# FAM129A, family with sequence similarity 129, member A in Sus scrofa

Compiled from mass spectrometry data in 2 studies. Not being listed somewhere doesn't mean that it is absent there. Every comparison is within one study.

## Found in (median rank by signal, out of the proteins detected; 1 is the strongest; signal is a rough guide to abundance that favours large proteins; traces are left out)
* left atrium [no. 480 of 5200 (1 study)]
* left ventricle [no. 590 of 5000 (1 study)]
* right atrium [no. 720 of 5200 (1 study)]
* right ventricle [no. 730 of 5000 (1 study)]
* peripheral blood mononuclear cells [no. 840 of 2800 (1 study)]